Title: Arabidopsis thaliana Berberine bridge enzyme-like 19 (At4g20830)

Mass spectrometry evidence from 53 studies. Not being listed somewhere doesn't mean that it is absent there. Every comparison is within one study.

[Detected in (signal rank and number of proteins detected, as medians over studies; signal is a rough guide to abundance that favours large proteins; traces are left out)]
- leaf epidermis (Arabidopsis thaliana with Fusarium graminearum)  no. 100 of 3600 (1 study)
- leaf epidermis  no. 110 of 3700 (1 study)
- root  no. 650 of 5700 (6 studies, 140 to 1600)
- cultured cells  no. 560 of 3500 (3 studies, 400 to 880)
- seed  no. 1000 of 7800 (1 study)
- leaf trichomes  no. 380 of 940 (1 study)
- cell suspension culture  no. 900 of 4800 (1 study)
- whole plant  no. 1300 of 4600 (5 studies, 770 to 2500)
- seedling (Arabidopsis thaliana with Actinacidiphila cocklensis)  no. 1100 of 2400 (1 study)
- seedling (Arabidopsis thaliana with Actinacidiphila bryophytorum)  no. 1100 of 2400 (1 study)
- shoot  no. 1500 of 4400 (5 studies, 97 to 2200)
- seedling  no. 1800 of 4200 (14 studies, middle half 1300 to 2200)
- leaf  no. 1600 of 3100 (8 studies, middle half 1200 to 1700)
- rosette  no. 1900 of 3800 (3 studies, 1400 to 2600)
- dry seed  no. 1800 of 2800 (1 study)

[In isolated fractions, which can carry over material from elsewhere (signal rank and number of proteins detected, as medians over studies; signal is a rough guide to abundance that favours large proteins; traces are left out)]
- leaf apoplast, apoplastic fluid (Arabidopsis thaliana with Albugo candida)  no. 9 of 2000 (1 study)
- leaf apoplast, apoplastic fluid (Arabidopsis thaliana with Albugo laibachii)  no. 11 of 2000 (1 study)
- leaf apoplast, apoplastic fluid  no. 28 of 1400 (2 studies, 22 to 34)
- cultured cells, clathrin-coated vesicles  no. 57 of 3400 (1 study)
- leaf, apoplastic fluid  no. 90 of 1300 (1 study)
- rosette, apoplast  no. 84 of 820 (1 study)
- leaf, cell wall  no. 150 of 2300 (1 study)
- root, plasma membrane  no. 580 of 4800 (1 study)
- seed, polysomes  no. 1100 of 5300 (1 study)
- seed, monosomes  no. 1500 of 6300 (1 study)

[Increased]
- ciaf1-1 mutant vs wild type Col-0, in leaves of mature rosette of Arabidopsis thaliana: 1.4× (n=2)
- pNHP1 line vs wild type, in leaves of 28-day-old Arabidopsis thaliana plants: 1.9× (n=3)
- pNHP2 line vs wild type, in leaves of 28-day-old Arabidopsis thaliana plants: 1.9× (n=3)
- 150 mM NaCl (24 h) vs control medium, in roots of 21-day-old Arabidopsis thaliana Col-0 seedlings: 2.2× (n=3)
- lhy cca1 mutant vs wild type, both at 60 min twilight, in rosettes of Arabidopsis thaliana Col-0 plants grown in 12 h light/12 h dark: 1.7× (n=4)
- Cvi-0 vs Col-0, imbibed seeds, monosomal fraction, in seeds of Arabidopsis thaliana accession Cvi-0 vs seeds of Arabidopsis thaliana accession Col-0: 2.3× (n=3)
- Cvi-0 vs Col-0, imbibed seeds, polysomal fraction, in seeds of Arabidopsis thaliana accession Cvi-0 vs seeds of Arabidopsis thaliana accession Col-0: 3.4× (n=3)
- 150 mM NaCl for 2 days vs untreated, in Col-0, in seedlings of Arabidopsis thaliana Col-0: 2.2× (n=3)
- snap33-1 mutant vs wild type, in 12-day-old Arabidopsis thaliana seedlings: 2.3× (n=3)
- var1-1 mutant vs wild type, under cold stress at 12 °C, in whole Arabidopsis thaliana plants: 4.4× (n=3)
- light-grown vs dark-grown, in Arabidopsis thaliana cell suspension cultures: 2× (n=4)
- carbon starvation vs control with carbon, in Arabidopsis thaliana Col-0 plants: 2.7× (n=4)
- carbon starvation vs control with carbon, in atg5 knockout, in Arabidopsis thaliana plants: 2× (n=4)
- carbon starvation vs control with carbon, in atg7 knockout, in Arabidopsis thaliana plants: 1.6× (n=4)
- carbon starvation vs control with carbon, in atg8 nine-gene mutant, in Arabidopsis thaliana plants: 1.7× (n=4)